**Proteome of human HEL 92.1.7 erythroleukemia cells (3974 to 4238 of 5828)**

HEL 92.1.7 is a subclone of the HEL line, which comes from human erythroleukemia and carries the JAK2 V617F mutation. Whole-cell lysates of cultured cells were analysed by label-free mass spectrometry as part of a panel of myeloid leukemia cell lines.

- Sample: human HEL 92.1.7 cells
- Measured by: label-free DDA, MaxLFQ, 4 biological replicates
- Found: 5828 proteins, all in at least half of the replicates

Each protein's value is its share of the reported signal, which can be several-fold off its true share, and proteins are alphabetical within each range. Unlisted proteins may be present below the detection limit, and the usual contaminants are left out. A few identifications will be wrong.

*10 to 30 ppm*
{"gene name": "ABHD11", "name": "sn-1-specific diacylglycerol lipase ABHD11"}
{"gene name": "ABHD12", "name": "Lysophosphatidylserine lipase ABHD12"}
{"gene name": "ACOT11", "name": "Acyl-coenzyme A thioesterase 11"}
{"gene name": "ACSL1", "name": "Long-chain-fatty-acid--CoA ligase 1"}
{"gene name": "AK6", "name": "Adenylate kinase isoenzyme 6"}
{"gene name": "ANAPC4", "name": "Anaphase-promoting complex subunit 4"}
{"gene name": "ANKS1A", "name": "Ankyrin repeat and SAM domain-containing protein 1A"}
{"gene name": "ANKZF1", "name": "tRNA endonuclease ANKZF1"}
{"gene name": "APOBEC3B", "name": "DNA dC->dU-editing enzyme APOBEC-3B"}
{"gene name": "APOOL", "name": "MICOS complex subunit MIC27"}
{"gene name": "ARAP3", "name": "Arf-GAP with Rho-GAP domain, ANK repeat and PH domain-containing protein 3"}
{"gene name": "ARHGAP22", "name": "Rho GTPase-activating protein 22"}
{"gene name": "ARHGAP9", "name": "Rho GTPase-activating protein 9"}
{"gene name": "ARID3A", "name": "AT-rich interactive domain-containing protein 3A"}
{"gene name": "ARID4B", "name": "AT-rich interactive domain-containing protein 4B"}
{"gene name": "ARSB", "name": "Arylsulfatase B"}
{"gene name": "ASCC1", "name": "Activating signal cointegrator 1 complex subunit 1"}
{"gene name": "ASPSCR1", "name": "Tether containing UBX domain for GLUT4"}
{"gene name": "ATM", "name": "Serine-protein kinase ATM"}
{"gene name": "AURKA", "name": "Aurora kinase A"}
{"gene name": "BAG1", "name": "BAG family molecular chaperone regulator 1"}
{"gene name": "BAG4", "name": "BAG family molecular chaperone regulator 4"}
{"gene name": "C11orf68", "name": "UPF0696 protein C11orf68"}
{"gene name": "C2CD5", "name": "C2 domain-containing protein 5"}
{"gene name": "CARD9", "name": "Caspase recruitment domain-containing protein 9"}
{"gene name": "CCDC134", "name": "Coiled-coil domain-containing protein 134"}
{"gene name": "CCDC97", "name": "Coiled-coil domain-containing protein 97"}
{"gene name": "CCNH", "name": "Cyclin-H"}
{"gene name": "CCZ1/CCZ1B", "name": "Vacuolar fusion protein CCZ1 homolog"}
{"gene name": "CD226", "name": "CD226 antigen"}
{"gene name": "CD46", "name": "Membrane cofactor protein"}
{"gene name": "CD84", "name": "SLAM family member 5"}
{"gene name": "CDC34", "name": "Ubiquitin-conjugating enzyme E2 R1"}
{"gene name": "CDC42BPA", "name": "Serine/threonine-protein kinase MRCK alpha"}
{"gene name": "CDH13", "name": "Cadherin-13"}
{"gene name": "CDK8", "name": "Cyclin-dependent kinase 8"}
{"gene name": "CEP43", "name": "Centrosomal protein 43"}
{"gene name": "CHMP2B", "name": "Charged multivesicular body protein 2b"}
{"gene name": "CHMP6", "name": "Charged multivesicular body protein 6"}
{"gene name": "CLASRP", "name": "CLK4-associating serine/arginine rich protein"}
{"gene name": "CLK1", "name": "Dual specificity protein kinase CLK1"}
{"gene name": "CLYBL", "name": "Citramalyl-CoA lyase, mitochondrial"}
{"gene name": "CNOT7", "name": "CCR4-NOT transcription complex subunit 7"}
{"gene name": "COA6", "name": "Cytochrome c oxidase assembly factor 6 homolog"}
{"gene name": "COBLL1", "name": "Cordon-bleu protein-like 1"}
{"gene name": "COG5", "name": "Conserved oligomeric Golgi complex subunit 5"}
{"gene name": "COMMD10", "name": "COMM domain-containing protein 10"}
{"gene name": "COX8A", "name": "Cytochrome c oxidase subunit 8A, mitochondrial"}
{"gene name": "CPS1", "name": "Carbamoyl-phosphate synthase [ammonia], mitochondrial"}
{"gene name": "CROCC", "name": "Rootletin"}
{"gene name": "CYFIP2", "name": "Cytoplasmic FMR1-interacting protein 2"}
{"gene name": "DGCR8", "name": "Microprocessor complex subunit DGCR8"}
{"gene name": "DHX33", "name": "ATP-dependent RNA helicase DHX33"}
{"gene name": "DIAPH2", "name": "Protein diaphanous homolog 2"}
{"gene name": "DNAAF10", "name": "Dynein axonemal assembly factor 10"}
{"gene name": "DNAJB4", "name": "DnaJ homolog subfamily B member 4"}
{"gene name": "DNAJC21", "name": "DnaJ homolog subfamily C member 21"}
{"gene name": "DPF3", "name": "Zinc finger protein DPF3"}
{"gene name": "DSCC1", "name": "Sister chromatid cohesion protein DCC1"}
{"gene name": "DUSP3", "name": "Dual specificity protein phosphatase 3"}
{"gene name": "DYNC1LI2", "name": "Cytoplasmic dynein 1 light intermediate chain 2"}
{"gene name": "DYNLT1", "name": "Dynein light chain Tctex-type 1"}
{"gene name": "EHD2", "name": "EH domain-containing protein 2"}
{"gene name": "EIF1AD", "name": "Probable RNA-binding protein EIF1AD"}
{"gene name": "EMB", "name": "Embigin"}
{"gene name": "EMC2", "name": "ER membrane protein complex subunit 2"}
{"gene name": "EPHX2", "name": "Bifunctional epoxide hydrolase 2"}
{"gene name": "ERAL1", "name": "GTPase Era, mitochondrial"}
{"gene name": "ERCC5", "name": "DNA excision repair protein ERCC-5"}
{"gene name": "ERI1", "name": "3'-5' exoribonuclease 1"}
{"gene name": "ETNK1", "name": "Ethanolamine kinase 1"}
{"gene name": "EXOSC1", "name": "Exosome complex component CSL4"}
{"gene name": "FAM76B", "name": "Protein FAM76B"}
{"gene name": "FCF1", "name": "rRNA-processing protein FCF1 homolog"}
{"gene name": "FES", "name": "Tyrosine-protein kinase Fes/Fps"}
{"gene name": "FNDC3A", "name": "Fibronectin type-III domain-containing protein 3A"}
{"gene name": "FOXK2", "name": "Forkhead box protein K2"}
{"gene name": "FTSJ1", "name": "tRNA (cytidine(32)/guanosine(34)-2'-O)-methyltransferase"}
{"gene name": "GATB", "name": "Glutamyl-tRNA(Gln) amidotransferase subunit B, mitochondrial"}
{"gene name": "GATD1", "name": "Glutamine amidotransferase-like class 1 domain-containing protein 1"}
{"gene name": "GCOM1", "name": "DNA-directed RNA polymerase II subunit GRINL1A"}
{"gene name": "GEMIN6", "name": "Gem-associated protein 6"}
{"gene name": "GGA2", "name": "ADP-ribosylation factor-binding protein GGA2"}
{"gene name": "GHITM", "name": "Growth hormone-inducible transmembrane protein"}
{"gene name": "GOSR1", "name": "Golgi SNAP receptor complex member 1"}
{"gene name": "GSK3A", "name": "Glycogen synthase kinase-3 alpha"}
{"gene name": "GTF2H1", "name": "General transcription factor IIH subunit 1"}
{"gene name": "GYPC", "name": "Glycophorin-C"}
{"gene name": "HARS2", "name": "Histidine--tRNA ligase, mitochondrial"}
{"gene name": "HAUS1", "name": "HAUS augmin-like complex subunit 1"}
{"gene name": "HECTD3", "name": "E3 ubiquitin-protein ligase HECTD3"}
{"gene name": "HIGD2A", "name": "HIG1 domain family member 2A, mitochondrial"}
{"gene name": "HSPA13", "name": "Heat shock 70 kDa protein 13"}
{"gene name": "IL18", "name": "Interleukin-18"}
{"gene name": "INTS11", "name": "Integrator complex subunit 11"}
{"gene name": "INTS2", "name": "Integrator complex subunit 2"}
{"gene name": "IRF5", "name": "Interferon regulatory factor 5"}
{"gene name": "IRGQ", "name": "Immunity-related GTPase family Q protein"}
{"gene name": "JMJD1C", "name": "Probable JmjC domain-containing histone demethylation protein 2C"}
{"gene name": "KATNB1", "name": "Katanin p80 WD40 repeat-containing subunit B1"}
{"gene name": "KDM4A", "name": "Lysine-specific demethylase 4A"}
{"gene name": "KLC4", "name": "Kinesin light chain 4"}
{"gene name": "LIG4", "name": "DNA ligase 4"}
{"gene name": "LLPH", "name": "Protein LLP homolog"}
{"gene name": "LRIF1", "name": "Ligand-dependent nuclear receptor-interacting factor 1"}
{"gene name": "MAFG", "name": "Transcription factor MafG"}
{"gene name": "MAP1A", "name": "Microtubule-associated protein 1A"}
{"gene name": "MAP1LC3B/MAP1LC3B2", "name": "Microtubule-associated protein 1 light chain 3 beta"}
{"gene name": "MAP2K7", "name": "Dual specificity mitogen-activated protein kinase kinase 7"}
{"gene name": "MAP4K2", "name": "Mitogen-activated protein kinase kinase kinase kinase 2"}
{"gene name": "MARCHF5", "name": "E3 ubiquitin-protein ligase MARCHF5"}
{"gene name": "MARK3", "name": "MAP/microtubule affinity-regulating kinase 3"}
{"gene name": "MBD1", "name": "Methyl-CpG-binding domain protein 1"}
{"gene name": "MED14", "name": "Mediator of RNA polymerase II transcription subunit 14"}
{"gene name": "MED4", "name": "Mediator of RNA polymerase II transcription subunit 4"}
{"gene name": "MED8", "name": "Mediator of RNA polymerase II transcription subunit 8"}
{"gene name": "MGAT2", "name": "Alpha-1,6-mannosyl-glycoprotein 2-beta-N-acetylglucosaminyltransferase"}
{"gene name": "MICALL2", "name": "MICAL-like protein 2"}
{"gene name": "MIS12", "name": "Protein MIS12 homolog"}
{"gene name": "MLLT1", "name": "Protein ENL"}
{"gene name": "MLST8", "name": "Target of rapamycin complex subunit LST8"}
{"gene name": "MORF4L2", "name": "Mortality factor 4-like protein 2"}
{"gene name": "MPHOSPH6", "name": "M-phase phosphoprotein 6"}
{"gene name": "MRPL22", "name": "Large ribosomal subunit protein uL22m"}
{"gene name": "MRPL23", "name": "Large ribosomal subunit protein uL23m"}
{"gene name": "MRPL42", "name": "Large ribosomal subunit protein mL42"}
{"gene name": "MRPS11", "name": "Small ribosomal subunit protein uS11m"}
{"gene name": "MRPS14", "name": "Small ribosomal subunit protein uS14m"}
{"gene name": "MT-ND4", "name": "NADH-ubiquinone oxidoreductase chain 4"}
{"gene name": "MTFR1L", "name": "Mitochondrial fission regulator 1-like"}
{"gene name": "MTIF2", "name": "Translation initiation factor IF-2, mitochondrial"}
{"gene name": "MYD88", "name": "Myeloid differentiation primary response protein MyD88"}
{"gene name": "NCAPH2", "name": "Condensin-2 complex subunit H2"}
{"gene name": "NDUFAF6", "name": "NADH dehydrogenase (ubiquinone) complex I, assembly factor 6"}
{"gene name": "NDUFB1", "name": "NADH dehydrogenase [ubiquinone] 1 beta subcomplex subunit 1"}
{"gene name": "NDUFB8", "name": "NADH dehydrogenase [ubiquinone] 1 beta subcomplex subunit 8, mitochondrial"}
{"gene name": "NFRKB", "name": "Nuclear factor related to kappa-B-binding protein"}
{"gene name": "NFYB", "name": "Nuclear transcription factor Y subunit beta"}
{"gene name": "NMNAT1", "name": "Nicotinamide/nicotinic acid mononucleotide adenylyltransferase 1"}
{"gene name": "NPC2", "name": "NPC intracellular cholesterol transporter 2"}
{"gene name": "NSUN6", "name": "tRNA (cytosine(72)-C(5))-methyltransferase NSUN6"}
{"gene name": "NT5DC2", "name": "5'-nucleotidase domain-containing protein 2"}
{"gene name": "NUDT15", "name": "Nucleotide triphosphate diphosphatase NUDT15"}
{"gene name": "NUDT16", "name": "U8 snoRNA-decapping enzyme"}
{"gene name": "OPA3", "name": "Optic atrophy 3 protein"}
{"gene name": "OPTN", "name": "Optineurin"}
{"gene name": "ORC1", "name": "Origin recognition complex subunit 1"}
{"gene name": "OVCA2", "name": "Esterase OVCA2"}
{"gene name": "PBX2", "name": "Pre-B-cell leukemia transcription factor 2"}
{"gene name": "PCBD1", "name": "Pterin-4-alpha-carbinolamine dehydratase"}
{"gene name": "PEX3", "name": "Peroxisomal biogenesis factor 3"}
{"gene name": "PHAX", "name": "Phosphorylated adapter RNA export protein"}
{"gene name": "PHF14", "name": "PHD finger protein 14"}
{"gene name": "PI4K2A", "name": "Phosphatidylinositol 4-kinase type 2-alpha"}
{"gene name": "PIK3CB", "name": "Phosphatidylinositol 4,5-bisphosphate 3-kinase catalytic subunit beta isoform"}
{"gene name": "PLBD2", "name": "Putative phospholipase B-like 2"}
{"gene name": "PLEKHA2", "name": "Pleckstrin homology domain-containing family A member 2"}
{"gene name": "PNISR", "name": "Arginine/serine-rich protein PNISR"}
{"gene name": "POLD3", "name": "DNA polymerase delta subunit 3"}
{"gene name": "POLR2M", "name": "DNA-directed RNA polymerase II subunit GRINL1A, isoforms 4/5"}
{"gene name": "PON2", "name": "Paraoxonase"}
{"gene name": "PRUNE1", "name": "Exopolyphosphatase PRUNE1"}
{"gene name": "PYCR3", "name": "Pyrroline-5-carboxylate reductase 3"}
{"gene name": "RAB23", "name": "Ras-related protein Rab-23"}
{"gene name": "RAB38", "name": "Ras-related protein Rab-38"}
{"gene name": "RBM38/RBM24", "name": "RNA-binding protein 38"}
{"gene name": "RBMXL1", "name": "RNA binding motif protein, X-linked-like-1"}
{"gene name": "RCC1L", "name": "RCC1-like G exchanging factor-like protein"}
{"gene name": "RCOR3", "name": "REST corepressor 3"}
{"gene name": "RFX1", "name": "MHC class II regulatory factor RFX1"}
{"gene name": "RHOF", "name": "Rho-related GTP-binding protein RhoF"}
{"gene name": "RILPL2", "name": "RILP-like protein 2"}
{"gene name": "ROMO1", "name": "Reactive oxygen species modulator 1"}
{"gene name": "RP2", "name": "Protein XRP2"}
{"gene name": "RPP38", "name": "Ribonuclease P protein subunit p38"}
{"gene name": "RPS19BP1", "name": "Active regulator of SIRT1"}
{"gene name": "RSBN1", "name": "Lysine-specific demethylase 9"}
{"gene name": "RSL24D1", "name": "Probable ribosome biogenesis protein RLP24"}
{"gene name": "RUSF1", "name": "RUS family member 1"}
{"gene name": "RYBP", "name": "RING1 and YY1-binding protein"}
{"gene name": "SASS6", "name": "Spindle assembly abnormal protein 6 homolog"}
{"gene name": "SCAP", "name": "Sterol regulatory element-binding protein cleavage-activating protein"}
{"gene name": "SCRN3", "name": "Secernin-3"}
{"gene name": "SEC11C", "name": "Signal peptidase complex catalytic subunit SEC11C"}
{"gene name": "SELENOH", "name": "Selenoprotein H"}
{"gene name": "SEMA7A", "name": "Semaphorin-7A"}
{"gene name": "SENP3", "name": "Sentrin-specific protease 3"}
{"gene name": "SEPTIN8", "name": "Septin-8"}
{"gene name": "SERF2", "name": "Small EDRK-rich factor 2"}
{"gene name": "SETD1A", "name": "Histone-lysine N-methyltransferase SETD1A"}
{"gene name": "SHANK3", "name": "SH3 and multiple ankyrin repeat domains protein 3"}
{"gene name": "SHPK", "name": "Sedoheptulokinase"}
{"gene name": "SKIC3", "name": "Superkiller complex protein 3"}
{"gene name": "SLC25A32", "name": "Solute carrier family 25 member 32"}
{"gene name": "SLC35B2", "name": "Adenosine 3'-phospho 5'-phosphosulfate transporter 1"}
{"gene name": "SLC44A1", "name": "Choline transporter-like protein 1"}
{"gene name": "SLC44A2", "name": "Choline transporter-like protein 2"}
{"gene name": "SLC5A6", "name": "Sodium-dependent multivitamin transporter"}
{"gene name": "SMN1", "name": "Survival motor neuron protein"}
{"gene name": "SMPDL3B", "name": "Acid sphingomyelinase-like phosphodiesterase 3b"}
{"gene name": "SOAT1", "name": "Sterol O-acyltransferase 1"}
{"gene name": "SP3", "name": "Transcription factor Sp3"}
{"gene name": "SPATS2L", "name": "SPATS2-like protein"}
{"gene name": "SPIN1", "name": "Spindlin-1"}
{"gene name": "SPRYD4", "name": "SPRY domain-containing protein 4"}
{"gene name": "STX17", "name": "Syntaxin-17"}
{"gene name": "SUN1", "name": "SUN domain-containing protein 1"}
{"gene name": "SYNJ2BP", "name": "Synaptojanin-2-binding protein"}
{"gene name": "TAF5", "name": "Transcription initiation factor TFIID subunit 5"}
{"gene name": "TAX1BP1", "name": "Tax1-binding protein 1"}
{"gene name": "TBC1D13", "name": "TBC1 domain family member 13"}
{"gene name": "TBC1D22A", "name": "TBC1 domain family member 22A"}
{"gene name": "TBCC", "name": "Tubulin-specific chaperone C"}
{"gene name": "TDRKH", "name": "Tudor and KH domain-containing protein"}
{"gene name": "TGFB1I1", "name": "Transforming growth factor beta-1-induced transcript 1 protein"}
{"gene name": "THEM4", "name": "Acyl-coenzyme A thioesterase THEM4"}
{"gene name": "TIMM17B", "name": "Mitochondrial import inner membrane translocase subunit Tim17-B"}
{"gene name": "TIMM29", "name": "Mitochondrial import inner membrane translocase subunit Tim29"}
{"gene name": "TJAP1", "name": "Tight junction-associated protein 1"}
{"gene name": "TMBIM1", "name": "Protein lifeguard 3"}
{"gene name": "TMED3", "name": "Transmembrane emp24 domain-containing protein 3"}
{"gene name": "TMEM11", "name": "Transmembrane protein 11, mitochondrial"}
{"gene name": "TMEM167A", "name": "Protein kish-A"}
{"gene name": "TMEM70", "name": "Transmembrane protein 70, mitochondrial"}
{"gene name": "TMEM97", "name": "Sigma intracellular receptor 2"}
{"gene name": "TMF1", "name": "TATA element modulatory factor"}
{"gene name": "TNIP1", "name": "TNFAIP3-interacting protein 1"}
{"gene name": "TOLLIP", "name": "Toll-interacting protein"}
{"gene name": "TOM1", "name": "Target of Myb1 membrane trafficking protein"}
{"gene name": "TOMM7", "name": "Mitochondrial import receptor subunit TOM7 homolog"}
{"gene name": "TOX4", "name": "TOX high mobility group box family member 4"}
{"gene name": "TPRKB", "name": "EKC/KEOPS complex subunit TPRKB"}
{"gene name": "TRAPPC11", "name": "Trafficking protein particle complex subunit 11"}
{"gene name": "TRAPPC5", "name": "Trafficking protein particle complex subunit 5"}
{"gene name": "TRIM5", "name": "Tripartite motif-containing protein 5"}
{"gene name": "TRIT1", "name": "tRNA dimethylallyltransferase"}
{"gene name": "TRUB2", "name": "Pseudouridylate synthase TRUB2, mitochondrial"}
{"gene name": "TSC22D1", "name": "TSC22 domain family protein 1"}
{"gene name": "UBE2C", "name": "Ubiquitin-conjugating enzyme E2 C"}
{"gene name": "UBE2R2", "name": "Ubiquitin-conjugating enzyme E2 R2"}
{"gene name": "UFSP2", "name": "Ufm1-specific protease 2"}
{"gene name": "UIMC1", "name": "BRCA1-A complex subunit RAP80"}
{"gene name": "USP22", "name": "Ubiquitin carboxyl-terminal hydrolase 22"}
{"gene name": "VKORC1L1", "name": "Vitamin K epoxide reductase complex subunit 1-like protein 1"}
{"gene name": "VPS37B", "name": "Vacuolar protein sorting-associated protein 37B"}
{"gene name": "VPS45", "name": "Vacuolar protein sorting-associated protein 45"}
{"gene name": "VTI1B", "name": "Vesicle transport through interaction with t-SNAREs homolog 1B"}
{"gene name": "WASH3P/WASH2P/WASHC1", "name": "Putative WAS protein family homolog 3"}
{"gene name": "WBP4", "name": "WW domain-binding protein 4"}
{"gene name": "WDCP", "name": "WD repeat and coiled-coil-containing protein"}
{"gene name": "WDFY4", "name": "WD repeat- and FYVE domain-containing protein 4"}
{"gene name": "WDR37", "name": "WD repeat-containing protein 37"}
{"gene name": "XPNPEP3", "name": "Xaa-Pro aminopeptidase 3"}
{"gene name": "YEATS4", "name": "YEATS domain-containing protein 4"}
{"gene name": "YES1", "name": "Tyrosine-protein kinase Yes"}
{"gene name": "ZC3H8", "name": "Zinc finger CCCH domain-containing protein 8"}
{"gene name": "ZFAND1", "name": "AN1-type zinc finger protein 1"}
{"gene name": "ZGPAT", "name": "Zinc finger CCCH-type with G patch domain-containing protein"}
{"gene name": "ZNF146", "name": "Zinc finger protein OZF"}
{"gene name": "ZNF24", "name": "Zinc finger protein 24"}
{"gene name": "ZNF384", "name": "Zinc finger protein 384"}
{"gene name": "ZNF609", "name": "Zinc finger protein 609"}
{"gene name": "ZNF687", "name": "Zinc finger protein 687"}
{"gene name": "ZWILCH", "name": "Protein zwilch homolog"}
{"gene name": "ZWINT", "name": "Outer kinetochore KNL1 complex subunit ZWINT"}